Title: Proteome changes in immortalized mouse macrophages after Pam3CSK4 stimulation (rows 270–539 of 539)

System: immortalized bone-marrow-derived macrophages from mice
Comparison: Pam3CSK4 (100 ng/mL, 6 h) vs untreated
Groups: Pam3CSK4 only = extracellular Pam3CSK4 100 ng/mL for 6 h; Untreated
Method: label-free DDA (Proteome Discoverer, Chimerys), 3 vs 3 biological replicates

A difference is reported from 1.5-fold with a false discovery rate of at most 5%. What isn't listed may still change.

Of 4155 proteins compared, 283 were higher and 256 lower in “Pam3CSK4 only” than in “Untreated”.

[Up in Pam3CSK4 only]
Lymphocyte cytosolic protein 2 (Lcp2) [Q60787]: 2.1×, 3/3 agree; AMP deaminase 3 (Ampd3) [O08739]: 2.1×, 3/3 agree; Ras-related protein Rab-18 (Rab18) [P35293]: 2.1×, 3/3 agree; Adhesion G protein-coupled receptor E1 (Adgre1) [Q61549]: 2.1×, 3/3 agree; Coronin-1B (Coro1b) [Q9WUM3]: 2.1×, 3/3 agree; Thymidylate kinase (Dtymk) [P97930]: 2.1×, 3/3 agree; Galectin-3-binding protein (Lgals3bp) [Q07797]: 2.1×, 3/3 agree; 2'-5'-oligoadenylate synthase-like protein 2 (Oasl2) [Q9Z2F2]: 2.1×, 3/3 agree; Properdin (Cfp) [P11680]: 2.1×, 3/3 agree; AP-3 complex subunit sigma-1 (Ap3s1) [Q9DCR2]: 2.1×, 3/3 agree; Interferon-activable protein 211 (Ifi211) [P0DOV1]: 2.1×, 3/3 agree; Phosphoserine phosphatase (Psph) [Q99LS3]: 2.1×, 3/3 agree; Myeloid differentiation primary response protein MyD88 (Myd88) [P22366]: 2.1×, 3/3 agree; Small ribosomal subunit protein uS7 (Rps5) [P97461]: 2.1×, 3/3 agree; Adaptin ear-binding coat-associated protein 1 (Necap1) [Q9CR95]: 2×, 3/3 agree; E3 ubiquitin-protein ligase HECTD1 (Hectd1) [Q69ZR2]: 2×, 3/3 agree; Lipoma-preferred partner homolog (Lpp) [Q8BFW7]: 2×, 3/3 agree; Antiviral innate immune response receptor RIG-I (Rigi) [Q6Q899]: 2×, 3/3 agree; Ubiquitin/ISG15-conjugating enzyme E2 L6 (Ube2l6) [Q9QZU9]: 2×, 3/3 agree; Glutamate--cysteine ligase regulatory subunit (Gclm) [O09172]: 2×, 3/3 agree; SH3 and PX domain-containing protein 2B (Sh3pxd2b) [A2AAY5]: 2×, 3/3 agree; Double-stranded RNA-specific adenosine deaminase (Adar) [Q99MU3]: 2×, 3/3 agree; Protein SEC13 homolog (Sec13) [Q9D1M0]: 2×, 3/3 agree; HEAT repeat-containing protein 6 (Heatr6) [Q6P1G0]: 2×, 3/3 agree; TOM1-like protein 2 (Tom1l2) [Q5SRX1]: 2×, 3/3 agree; E3 ubiquitin-protein ligase TRIP12 (Trip12) [G5E870]: 2×, 3/3 agree; Kinesin-1 heavy chain (Kif5b) [Q61768]: 1.9×, 3/3 agree; Kinesin-like protein KIF3A (Kif3a) [P28741]: 1.9×, 3/3 agree.
Centrosomal protein of 131 kDa (Cep131) [Q62036]: 1.9×, 3/3 agree; Nuclear autoantigen Sp-100 (Sp100) [O35892]: 1.9×, 3/3 agree; Small COPII coat GTPase SAR1A (Sar1a) [P36536]: 1.9×, 3/3 agree; Proteasome subunit beta type-9 (Psmb9) [O35522]: 1.9×, 3/3 agree; ERO1-like protein alpha (Ero1a) [Q8R180]: 1.9×, 3/3 agree; 2'-5'-oligoadenylate synthase 3 (Oas3) [Q8VI93]: 1.9×, 3/3 agree; Signal-transducing adaptor protein 1 (Stap1) [Q9JM90]: 1.9×, 3/3 agree; 2'-5'-oligoadenylate synthase 1A (Oas1a) [P11928]: 1.9×, 3/3 agree; Dehydrogenase/reductase SDR family member 1 (Dhrs1) [Q99L04]: 1.9×, 3/3 agree; Interferon-induced protein with tetratricopeptide repeats 3 (Ifit3) [Q64345]: 1.9×, 3/3 agree; Actin-related protein 2/3 complex subunit 3 (Arpc3) [Q9JM76]: 1.9×, 3/3 agree; Very-long-chain 3-oxoacyl-CoA reductase (Hsd17b12) [O70503]: 1.9×, 3/3 agree; Fas apoptotic inhibitory molecule 1 (Faim) [Q9WUD8]: 1.9×, 3/3 agree; Filamin-A (Flna) [Q8BTM8]: 1.9×, 3/3 agree; Ubiquilin-1 (Ubqln1) [Q8R317]: 1.9×, 3/3 agree; Large ribosomal subunit protein eL22 (Rpl22) [P67984]: 1.9×, 3/3 agree; Eukaryotic translation initiation factor 4 gamma 2 (Eif4g2) [Q62448]: 1.9×, 3/3 agree; DnaJ homolog subfamily C member 2 (Dnajc2) [P54103]: 1.9×, 3/3 agree; Leucine-rich repeat flightless-interacting protein 2 (Lrrfip2) [Q91WK0]: 1.9×, 3/3 agree; Vasodilator-stimulated phosphoprotein (Vasp) [P70460]: 1.8×, 3/3 agree; Long-chain-fatty-acid--CoA ligase 4 (Acsl4) [Q9QUJ7]: 1.8×, 3/3 agree; Testin (Tes) [P47226]: 1.8×, 3/3 agree; Elongation factor 1-alpha 1 (Eef1a1) [P10126]: 1.8×, 3/3 agree; NAD kinase (Nadk) [P58058]: 1.8×, 3/3 agree; Nucleolar RNA helicase 2 (Ddx21) [Q9JIK5]: 1.8×, 3/3 agree; E3 ubiquitin-protein ligase BRE1A (Rnf20) [Q5DTM8]: 1.8×, 3/3 agree; Superkiller complex protein 3 (Skic3) [F8VPK0]: 1.8×, 3/3 agree; Serine/threonine-protein kinase tousled-like 1 (Tlk1) [Q8C0V0]: 1.8×, 3/3 agree.
B-cell lymphoma/leukemia 10 (Bcl10) [Q9Z0H7]: 1.8×, 3/3 agree; E3 ubiquitin-protein ligase RNF213 (Rnf213) [E9Q555]: 1.8×, 3/3 agree; 7-methylguanosine phosphate-specific 5'-nucleotidase (Nt5c3b) [Q3UFY7]: 1.8×, 3/3 agree; Asparagine synthetase [glutamine-hydrolyzing] (Asns) [Q61024]: 1.8×, 3/3 agree; Fatty acid-binding protein 5 (Fabp5) [Q05816]: 1.8×, 3/3 agree; Zyxin (Zyx) [Q62523]: 1.8×, 3/3 agree; S-formylglutathione hydrolase (Esd) [Q9R0P3]: 1.8×, 3/3 agree; Cell death regulator Aven (Aven) [Q9D9K3]: 1.8×, 3/3 agree; Cytosolic acyl coenzyme A thioester hydrolase (Acot7) [Q91V12]: 1.8×, 3/3 agree; Large ribosomal subunit protein uL14 (Rpl23) [P62830]: 1.8×, 3/3 agree; Leucine--tRNA ligase, cytoplasmic (Lars1) [Q8BMJ2]: 1.8×, 3/3 agree; Ribosome-binding protein 1 (Rrbp1) [Q99PL5]: 1.8×, 3/3 agree; Interferon-related developmental regulator 1 (Ifrd1) [P19182]: 1.8×, 3/3 agree; Nucleolar protein 56 (Nop56) [Q9D6Z1]: 1.7×, 3/3 agree; D-dopachrome decarboxylase (Ddt) [O35215]: 1.7×, 3/3 agree; AP-2 complex subunit mu (Ap2m1) [P84091]: 1.7×, 3/3 agree; DnaJ homolog subfamily C member 10 (Dnajc10) [Q9DC23]: 1.7×, 3/3 agree; Thioredoxin reductase 1, cytoplasmic (Txnrd1) [Q9JMH6]: 1.7×, 3/3 agree; Immunity-related GTPase family M protein 1 (Irgm1) [Q60766]: 1.7×, 3/3 agree; Beclin-1 (Becn1) [O88597]: 1.7×, 3/3 agree; Small COPII coat GTPase SAR1B (Sar1b) [Q9CQC9]: 1.7×, 3/3 agree; Switch-associated protein 70 (Swap70) [Q6A028]: 1.7×, 3/3 agree; Protein disulfide isomerase Creld2 (Creld2) [Q9CYA0]: 1.7×, 3/3 agree; Cysteine--tRNA ligase, cytoplasmic (Cars1) [Q9ER72]: 1.7×, 3/3 agree; Interferon-induced 35 kDa protein homolog (Ifi35) [Q9D8C4]: 1.7×, 3/3 agree; NACHT, LRR and PYD domains-containing protein 3 (Nlrp3) [Q8R4B8]: 1.7×, 3/3 agree; GTPase-activating protein and VPS9 domain-containing protein 1 (Gapvd1) [Q6PAR5]: 1.7×, 3/3 agree; Nuclear transport factor 2 (Nutf2) [P61971]: 1.7×, 3/3 agree.
Pumilio homolog 3 (Pum3) [Q8BKS9]: 1.7×, 3/3 agree; IST1 homolog (Ist1) [Q9CX00]: 1.7×, 3/3 agree; Protein diaphanous homolog 1 (Diaph1) [O08808]: 1.7×, 3/3 agree; Peroxiredoxin-1 (Prdx1) [P35700]: 1.7×, 3/3 agree; Three-prime repair exonuclease 1 (Trex1) [Q91XB0]: 1.7×, 3/3 agree; Ubiquitin-like FUBI-ribosomal protein eS30 fusion protein (Fau) [P62862]: 1.7×, 3/3 agree; Ezrin (Ezr) [P26040]: 1.7×, 3/3 agree; Bystin (Bysl) [O54825]: 1.7×, 3/3 agree; Cytoplasmic FMR1-interacting protein 1 (Cyfip1) [Q7TMB8]: 1.7×, 3/3 agree; Filamin-B (Flnb) [Q80X90]: 1.7×, 3/3 agree; Neutrophil cytosol factor 1 (Ncf1) [Q09014]: 1.7×, 3/3 agree; FYN-binding protein 1 (Fyb1) [O35601]: 1.7×, 3/3 agree; Signal transducer and activator of transcription 1 (Stat1) [P42225]: 1.7×, 3/3 agree; Signal transducer and activator of transcription 2 (Stat2) [Q9WVL2]: 1.7×, 3/3 agree; Ribosomal protein S6 kinase alpha-4 (Rps6ka4) [Q9Z2B9]: 1.7×, 3/3 agree; Fructose-2,6-bisphosphatase TIGAR (Tigar) [Q8BZA9]: 1.7×, 3/3 agree; Alanine--tRNA ligase, cytoplasmic (Aars1) [Q8BGQ7]: 1.6×, 3/3 agree; Ras-related protein Rap-2b (Rap2b) [P61226]: 1.6×, 3/3 agree; 26S proteasome non-ATPase regulatory subunit 9 (Psmd9) [Q9CR00]: 1.6×, 3/3 agree; Tubulin-folding cofactor B (Tbcb) [Q9D1E6]: 1.6×, 3/3 agree; Tyrosine-protein kinase SYK (Syk) [P48025]: 1.6×, 3/3 agree; Arf-GAP domain and FG repeat-containing protein 1 (Agfg1) [Q8K2K6]: 1.6×, 3/3 agree; Protein flightless-1 homolog (Flii) [Q9JJ28]: 1.6×, 3/3 agree; Large ribosomal subunit protein uL16 (Rpl10) [Q6ZWV3]: 1.6×, 3/3 agree; Dephospho-CoA kinase domain-containing protein (Dcakd) [Q8BHC4]: 1.6×, 3/3 agree; Coiled-coil domain-containing protein 93 (Ccdc93) [Q7TQK5]: 1.6×, 3/3 agree; Adenosine 5'-monophosphoramidase HINT1 (Hint1) [P70349]: 1.6×, 3/3 agree; TNFAIP3-interacting protein 1 (Tnip1) [Q9WUU8]: 1.6×, 3/3 agree.
DNA ligase 3 (Lig3) [P97386]: 1.6×, 3/3 agree; Proto-oncogene vav (Vav1) [P27870]: 1.6×, 3/3 agree; Ras-related protein Rab-6A (Rab6a) [P35279]: 1.6×, 3/3 agree; Eukaryotic translation initiation factor 2 subunit 2 (Eif2s2) [Q99L45]: 1.6×, 3/3 agree; UTP--glucose-1-phosphate uridylyltransferase (Ugp2) [Q91ZJ5]: 1.6×, 3/3 agree; Syntaxin-binding protein 1 (Stxbp1) [O08599]: 1.6×, 3/3 agree; Serine/threonine-protein kinase 3 (Stk3) [Q9JI10]: 1.6×, 3/3 agree; Sorting nexin-3 (Snx3) [O70492]: 1.6×, 3/3 agree; Coatomer subunit delta (Arcn1) [Q5XJY5]: 1.6×, 3/3 agree; Charged multivesicular body protein 4b (Chmp4b) [Q9D8B3]: 1.6×, 3/3 agree; Flavin reductase (NADPH) (Blvrb) [Q923D2]: 1.6×, 3/3 agree; Deoxynucleoside triphosphate triphosphohydrolase SAMHD1 (Samhd1) [Q60710]: 1.6×, 3/3 agree; Nucleoside diphosphate kinase A (Nme1) [P15532]: 1.6×, 3/3 agree; CYFIP-related Rac1 interactor A (Cyria) [Q8BHZ0]: 1.6×, 3/3 agree; Arginine--tRNA ligase, cytoplasmic (Rars1) [Q9D0I9]: 1.6×, 3/3 agree; Synaptojanin-1 (Synj1) [Q8CHC4]: 1.6×, 3/3 agree; Chloride intracellular channel protein 4 (Clic4) [Q9QYB1]: 1.6×, 3/3 agree; Small ribosomal subunit protein eS27 (Rps27) [Q6ZWU9]: 1.6×, 3/3 agree; Large ribosomal subunit protein uL2 (Rpl8) [P62918]: 1.6×, 3/3 agree; Programmed cell death protein 6 (Pdcd6) [P12815]: 1.6×, 3/3 agree; Leucine-rich repeat-containing protein 40 (Lrrc40) [Q9CRC8]: 1.6×, 3/3 agree; Hexokinase-2 (Hk2) [O08528]: 1.6×, 3/3 agree; Large ribosomal subunit protein eL24 (Rpl24) [Q8BP67]: 1.6×, 3/3 agree; Myelin expression factor 2 (Myef2) [Q8C854]: 1.6×, 3/3 agree; Centrosomal protein of 170 kDa (Cep170) [Q6A065]: 1.6×, 3/3 agree; Ras-related protein Rab-8B (Rab8b) [P61028]: 1.6×, 3/3 agree; Four and a half LIM domains protein 3 (Fhl3) [Q9R059]: 1.6×, 3/3 agree; Hematopoietic lineage cell-specific protein (Hcls1) [P49710]: 1.5×, 3/3 agree.
LIM and SH3 domain protein 1 (Lasp1) [Q61792]: 1.5×, 3/3 agree; Argininosuccinate synthase (Ass1) [P16460]: 1.5×, 3/3 agree; Tyrosine-protein phosphatase non-receptor type 6 (Ptpn6) [P29351]: 1.5×, 3/3 agree; Mannose-1-phosphate guanylyltransferase catalytic subunit beta (Gmppb) [Q8BTZ7]: 1.5×, 3/3 agree; Ras-related protein Rab-11B (Rab11b) [P46638]: 1.5×, 3/3 agree; Tropomyosin alpha-4 chain (Tpm4) [Q6IRU2]: 1.5×, 3/3 agree; Dipeptidyl peptidase 1 (Ctsc) [P97821]: 1.5×, 3/3 agree; Enhancer of mRNA-decapping protein 4 (Edc4) [Q3UJB9]: 1.5×, 3/3 agree; Synaptobrevin homolog YKT6 (Ykt6) [Q9CQW1]: 1.5×, 3/3 agree; Cytohesin-4 (Cyth4) [Q80YW0]: 1.5×, 3/3 agree; Actin-related protein 2/3 complex subunit 4 (Arpc4) [P59999]: 1.5×, 3/3 agree; Apoptosis regulator BAX (Bax) [Q07813]: 1.5×, 3/3 agree; Tyrosine-protein phosphatase non-receptor type 12 (Ptpn12) [P35831]: 1.5×, 3/3 agree; Hepatoma-derived growth factor-related protein 2 (Hdgfl2) [Q3UMU9]: 1.5×, 3/3 agree.

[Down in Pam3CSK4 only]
Legumain (Lgmn) [O89017]: 2.1×, 3/3 agree; Integrator complex subunit 10 (Ints10) [Q8K2A7]: 2.1×, 3/3 agree; Macrophage mannose receptor 1 (Mrc1) [Q61830]: 2.1×, 3/3 agree; Plasma membrane calcium-transporting ATPase 1 (Atp2b1) [G5E829]: 2.1×, 3/3 agree; Peptidyl-prolyl cis-trans isomerase H (Ppih) [Q9D868]: 2.1×, 3/3 agree; Apoptosis-inducing factor 1, mitochondrial (Aifm1) [Q9Z0X1]: 2.1×, 3/3 agree; Short-chain specific acyl-CoA dehydrogenase, mitochondrial (Acads) [Q07417]: 2.1×, 3/3 agree; Cyclin-dependent kinase 1 (Cdk1) [P11440]: 2.1×, 3/3 agree; SLAIN motif-containing protein 2 (Slain2) [Q8CI08]: 2×, 3/3 agree; Glutamate--cysteine ligase catalytic subunit (Gclc) [P97494]: 2×, 3/3 agree; AT-rich interactive domain-containing protein 1A (Arid1a) [A2BH40]: 2×, 3/3 agree; ATP-dependent Clp protease proteolytic subunit, mitochondrial (Clpp) [O88696]: 2×, 3/3 agree; Cytochrome b-c1 complex subunit 1, mitochondrial (Uqcrc1) [Q9CZ13]: 2×, 3/3 agree; Armadillo repeat-containing protein 8 (Armc8) [Q9DBR3]: 2×, 3/3 agree; Inverted formin-2 (Inf2) [Q0GNC1]: 2×, 3/3 agree; Acid sphingomyelinase-like phosphodiesterase 3b (Smpdl3b) [P58242]: 2×, 3/3 agree; Cytochrome c oxidase subunit 5A, mitochondrial (Cox5a) [P12787]: 2×, 3/3 agree; FH1/FH2 domain-containing protein 1 (Fhod1) [Q6P9Q4]: 2×, 3/3 agree; Glutathione S-transferase LANCL1 (Lancl1) [O89112]: 2×, 3/3 agree; Acetyl-CoA acetyltransferase, mitochondrial (Acat1) [Q8QZT1]: 2×, 3/3 agree; Transcriptional repressor p66-beta (Gatad2b) [Q8VHR5]: 2×, 3/3 agree; Hepatocyte growth factor-regulated tyrosine kinase substrate (Hgs) [Q99LI8]: 1.9×, 3/3 agree.
Alpha-ketoglutarate-dependent dioxygenase FTO (Fto) [Q8BGW1]: 1.9×, 3/3 agree; 2-amino-3-ketobutyrate coenzyme A ligase, mitochondrial (Gcat) [O88986]: 1.9×, 3/3 agree; Ribonuclease H2 subunit A (Rnaseh2a) [Q9CWY8]: 1.9×, 3/3 agree; D-aminoacyl-tRNA deacylase 2 (Dtd2) [Q8BHA3]: 1.9×, 3/3 agree; Complex I assembly factor ACAD9, mitochondrial (Acad9) [Q8JZN5]: 1.9×, 3/3 agree; Tectonin beta-propeller repeat-containing protein 1 (Tecpr1) [Q80VP0]: 1.9×, 3/3 agree; ADP-ribosylation factor-binding protein GGA2 (Gga2) [Q6P5E6]: 1.9×, 3/3 agree; Intersectin-2 (Itsn2) [Q9Z0R6]: 1.9×, 3/3 agree; Ribosomal protein S6 kinase alpha-5 (Rps6ka5) [Q8C050]: 1.9×, 3/3 agree; Cytochrome c oxidase subunit 4 isoform 1, mitochondrial (Cox4i1) [P19783]: 1.9×, 3/3 agree; NAD-dependent malic enzyme, mitochondrial (Me2) [Q99KE1]: 1.9×, 3/3 agree; 3'-5' exoribonuclease 1 (Eri1) [Q7TMF2]: 1.9×, 3/3 agree; DNA-directed RNA polymerase III subunit RPC3 (Polr3c) [Q9D483]: 1.9×, 3/3 agree; Copper chaperone for superoxide dismutase (Ccs) [Q9WU84]: 1.9×, 3/3 agree; Citramalyl-CoA lyase, mitochondrial (Clybl) [Q8R4N0]: 1.9×, 3/3 agree; DNA ligase 1 (Lig1) [P37913]: 1.9×, 3/3 agree; Presequence protease, mitochondrial (Pitrm1) [Q8K411]: 1.9×, 3/3 agree; Polyribonucleotide nucleotidyltransferase 1, mitochondrial (Pnpt1) [Q8K1R3]: 1.8×, 3/3 agree; Nucleolar transcription factor 1 (Ubtf) [P25976]: 1.8×, 3/3 agree; Ribosomal protein S6 kinase alpha-1 (Rps6ka1) [P18653]: 1.8×, 3/3 agree; Quinone oxidoreductase (Cryz) [P47199]: 1.8×, 3/3 agree; RNA polymerase II-associated protein 3 (Rpap3) [Q9D706]: 1.8×, 3/3 agree.
Succinate dehydrogenase [ubiquinone] iron-sulfur subunit, mitochondrial (Sdhb) [Q9CQA3]: 1.8×, 3/3 agree; Small ribosomal subunit protein uS9m (Mrps9) [Q9D7N3]: 1.8×, 3/3 agree; Cyclin-dependent kinase 7 (Cdk7) [Q03147]: 1.8×, 3/3 agree; DNA mismatch repair protein Msh6 (Msh6) [P54276]: 1.8×, 3/3 agree; Splicing factor 3A subunit 1 (Sf3a1) [Q8K4Z5]: 1.8×, 3/3 agree; Superoxide dismutase [Cu-Zn] (Sod1) [P08228]: 1.8×, 3/3 agree; Small ribosomal subunit protein mS27 (Mrps27) [Q8BK72]: 1.8×, 3/3 agree; Isoleucine--tRNA ligase, mitochondrial (Iars2) [Q8BIJ6]: 1.8×, 3/3 agree; CUGBP Elav-like family member 1 (Celf1) [P28659]: 1.8×, 3/3 agree; Steroid hormone receptor ERR1 (Esrra) [O08580]: 1.8×, 3/3 agree; Complement C1q subcomponent subunit B (C1qb) [P14106]: 1.8×, 3/3 agree; Dual specificity mitogen-activated protein kinase kinase 3 (Map2k3) [O09110]: 1.8×, 3/3 agree; Isocitrate dehydrogenase [NADP], mitochondrial (Idh2) [P54071]: 1.8×, 3/3 agree; Poly(A) polymerase alpha (Papola) [Q61183]: 1.7×, 3/3 agree; MICOS complex subunit Mic60 (Immt) [Q8CAQ8]: 1.7×, 3/3 agree; Kinesin-like protein KIF15 (Kif15) [Q6P9L6]: 1.7×, 3/3 agree; Coiled-coil and C2 domain-containing protein 1A (Cc2d1a) [Q8K1A6]: 1.7×, 3/3 agree; DNA replication licensing factor MCM2 (Mcm2) [P97310]: 1.7×, 3/3 agree; Sorting nexin-9 (Snx9) [Q91VH2]: 1.7×, 3/3 agree; ATP synthase peripheral stalk subunit F6, mitochondrial (Atp5pf) [P97450]: 1.7×, 3/3 agree; Catechol O-methyltransferase (Comt) [O88587]: 1.7×, 3/3 agree; Ethylmalonyl-CoA decarboxylase (Echdc1) [Q9D9V3]: 1.7×, 3/3 agree.
DnaJ homolog subfamily A member 3, mitochondrial (Dnaja3) [Q99M87]: 1.7×, 3/3 agree; Very long-chain specific acyl-CoA dehydrogenase, mitochondrial (Acadvl) [P50544]: 1.7×, 3/3 agree; Succinate--CoA ligase [ADP-forming] subunit beta, mitochondrial (Sucla2) [Q9Z2I9]: 1.7×, 3/3 agree; Cyclin-dependent kinase 4 (Cdk4) [P30285]: 1.7×, 3/3 agree; Transcriptional activator protein Pur-alpha (Pura) [P42669]: 1.7×, 3/3 agree; Replication protein A 70 kDa DNA-binding subunit (Rpa1) [Q8VEE4]: 1.7×, 3/3 agree; Nuclear pore complex protein Nup160 (Nup160) [Q9Z0W3]: 1.6×, 3/3 agree; Importin subunit alpha-1 (Kpna2) [P52293]: 1.6×, 3/3 agree; Fumarate hydratase, mitochondrial (Fh) [P97807]: 1.6×, 3/3 agree; Leucine-rich PPR motif-containing protein, mitochondrial (Lrpprc) [Q6PB66]: 1.6×, 3/3 agree; Condensin complex subunit 1 (Ncapd2) [Q8K2Z4]: 1.6×, 3/3 agree; Acyl-coenzyme A thioesterase 1 (Acot1) [O55137]: 1.6×, 3/3 agree; Nucleoporin Nup43 (Nup43) [P59235]: 1.6×, 3/3 agree; Large ribosomal subunit protein bL12m (Mrpl12) [Q9DB15]: 1.6×, 3/3 agree; Spectrin beta chain, non-erythrocytic 1 (Sptbn1) [Q62261]: 1.6×, 3/3 agree; MORF4 family-associated protein 1 (Mrfap1) [Q9CQL7]: 1.6×, 3/3 agree; ATP synthase F(1) complex subunit gamma, mitochondrial (Atp5f1c) [Q91VR2]: 1.6×, 3/3 agree; Protein numb homolog (Numb) [Q9QZS3]: 1.6×, 3/3 agree; H-2 class II histocompatibility antigen gamma chain (Cd74) [P04441]: 1.6×, 3/3 agree; Unconventional myosin-Va (Myo5a) [Q99104]: 1.6×, 3/3 agree; Coiled-coil domain-containing protein 9 (Ccdc9) [Q8VC31]: 1.6×, 3/3 agree; Serine/threonine-protein kinase Nek9 (Nek9) [Q8K1R7]: 1.6×, 3/3 agree.
Protein 4.1 (Epb41) [P48193]: 1.6×, 3/3 agree; ATP synthase F(1) complex subunit delta, mitochondrial (Atp5f1d) [Q9D3D9]: 1.6×, 3/3 agree; Cohesin subunit SA-1 (Stag1) [Q9D3E6]: 1.6×, 3/3 agree; Ras and Rab interactor 2 (Rin2) [Q9D684]: 1.6×, 3/3 agree; ATP-dependent 6-phosphofructokinase, muscle type (Pfkm) [P47857]: 1.6×, 3/3 agree; Sodium/potassium-transporting ATPase subunit alpha-1 (Atp1a1) [Q8VDN2]: 1.6×, 3/3 agree; Nuclear valosin-containing protein-like (Nvl) [Q9DBY8]: 1.6×, 3/3 agree; Phosphatidylinositol 5-phosphate 4-kinase type-2 alpha (Pip4k2a) [O70172]: 1.6×, 3/3 agree; Protein BUD31 homolog (Bud31) [Q6PGH1]: 1.6×, 3/3 agree; Uncharacterized protein C11orf98 homolog (Q9D937): 1.6×, 3/3 agree; Amidophosphoribosyltransferase (Ppat) [Q8CIH9]: 1.6×, 3/3 agree; C5a anaphylatoxin chemotactic receptor 1 (C5ar1) [P30993]: 1.6×, 3/3 agree; Regulator of G-protein signaling 10 (Rgs10) [Q9CQE5]: 1.6×, 3/3 agree; Transcription elongation factor SPT5 (Supt5h) [O55201]: 1.5×, 3/3 agree; Elongator complex protein 2 (Elp2) [Q91WG4]: 1.5×, 3/3 agree; cAMP-regulated phosphoprotein 19 (Arpp19) [P56212]: 1.5×, 3/3 agree; Elongation factor Tu, mitochondrial (Tufm) [Q8BFR5]: 1.5×, 3/3 agree; Glycerol-3-phosphate dehydrogenase 1-like protein (Gpd1l) [Q3ULJ0]: 1.5×, 3/3 agree; Lamin-B2 (Lmnb2) [P21619]: 1.5×, 3/3 agree; Heterogeneous nuclear ribonucleoprotein A0 (Hnrnpa0) [Q9CX86]: 1.5×, 3/3 agree; DNA replication licensing factor MCM4 (Mcm4) [P49717]: 1.5×, 3/3 agree; Integrin beta-1 (Itgb1) [P09055]: 1.5×, 3/3 agree.
Serine/threonine-protein phosphatase CPPED1 (Cpped1) [Q8BFS6]: 1.5×, 3/3 agree; Pyrroline-5-carboxylate reductase 2 (Pycr2) [Q922Q4]: 1.5×, 3/3 agree; ATP synthase peripheral stalk subunit b, mitochondrial (Atp5pb) [Q9CQQ7]: 1.5×, 3/3 agree; SWI/SNF-related matrix-associated actin-dependent regulator of chromatin subfamily E member 1 (Smarce1) [O54941]: 1.5×, 3/3 agree; (E3-independent) E2 ubiquitin-conjugating enzyme UBE2O (Ube2o) [Q6ZPJ3]: 1.5×, 3/3 agree; Sodium/potassium-transporting ATPase subunit beta-3 (Atp1b3) [P97370]: 1.5×, 3/3 agree.